Title: Glutaredoxin-like protein C5orf63 homolog (Q9CWB7), Mus musculus

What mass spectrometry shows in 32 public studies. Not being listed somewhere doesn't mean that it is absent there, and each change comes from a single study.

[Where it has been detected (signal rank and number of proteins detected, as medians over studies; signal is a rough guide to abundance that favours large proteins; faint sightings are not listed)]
- right ventricle; #2300 of 4800 (2 studies, 2200 to 2500)
- hepatocytes; #2600 of 5300 (2 studies, 2600 to 2700)
- left ventricle; #2500 of 4800 (3 studies, 2300 to 2900)
- heart; #2600 of 4600 (9 studies, middle half 2000 to 2800)
- heart left ventricle; #2500 of 4200 (1 study)
- cardiomyocytes; #3000 of 5800 (2 studies, 2800 to 3200)
- kidney tubules; #3500 of 6600 (1 study)
- brown adipose tissue; #3400 of 6000 (3 studies, 3400 to 3700)
- kidney; #3500 of 6000 (3 studies, 2800 to 7000)
- hepatoma cells; #5800 of 8600 (1 study)

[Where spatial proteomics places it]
- mitochondrion; liver

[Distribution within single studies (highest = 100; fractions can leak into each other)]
- kidney 100, heart 98, large intestine 53, brain 29, down to gonadal adipose tissue 26

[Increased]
- activated vs naive — primary B cells from mouse lymph nodes — 3.8x (n=3)
- voluntary wheel running vs sedentary, female mice at ZT4 — biceps femoris muscle of young mice — 1.9x (n=3)
- SGC-0946 vs DMSO — mouse CD8 T cells activated and expanded in culture for 8 days — 1.9x (n=4)
- overfeeding-induced obesity vs ad libitum obesity — conditioned medium from ex vivo cultured perigonadal adipose tissue of adult male C57BL/6J mice — 2.1x (n=5)
- cold (5 °C) vs thermoneutral (30 °C), 3 weeks — subcutaneous white adipose tissue of male C57BL/6J mice — 3.6x (n=5)

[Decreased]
- LPS and IL-4 (24 h) vs naive — CD19+ B cells sorted from lymph nodes of adult C57BL/6 mice — quantified only in naive (n=3)
- Compound 27 Elovl1 inhibitor (7 days) vs vehicle — membrane fraction of bone marrow cells from INR leukemic mice co-cultured with bone marrow endothelial cells — 1.7x (n=3)
- medium from Atg7 knockout adipocytes vs medium from wild type adipocytes, both on high-fat diet — medium conditioned for 24 h by gonadal white adipose tissue adipocytes from high-fat-diet-fed mice — 2.9x (n=4)
- Psmb7 knockout vs ROSA control knockout, both stimulated with LPS — RAW264.7-Dox-Cas9 mouse macrophage cells with Cas9 induced by doxycycline — 1.9x (n=3)
- LPS vs untreated, in ROSA control knockout cells — RAW264.7-Dox-Cas9 mouse macrophage cells with Cas9 induced by doxycycline — 1.7x (n=3)
- Pkp2 conditional knockout vs control — right ventricle of mice — 1.4x (n=5)
- high-fat diet, L-NAME and chronic hypoxia vs standard chow diet — right ventricle of adult mice — 1.9x (n=4)